# Candida albicans SSO2 – Protein transport protein SSO2

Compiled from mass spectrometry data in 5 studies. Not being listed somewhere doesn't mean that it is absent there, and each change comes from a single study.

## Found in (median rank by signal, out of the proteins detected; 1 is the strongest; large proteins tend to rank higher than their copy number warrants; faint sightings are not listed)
  cultured cells | rank 1000 of 3600 (3 studies, 690 to 1400)
  bone marrow-derived macrophages (Mus musculus with Candida albicans) | rank 2500 of 9300 (1 study)

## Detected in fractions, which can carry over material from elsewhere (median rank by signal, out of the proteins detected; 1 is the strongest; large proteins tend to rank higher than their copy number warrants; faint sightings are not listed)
  cultured cells, mitochondria | rank 370 of 2000 (1 study)

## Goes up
  Candida albicans SC5314 cells | Lee medium vs YNB minimal medium | 2.8-fold (n=4)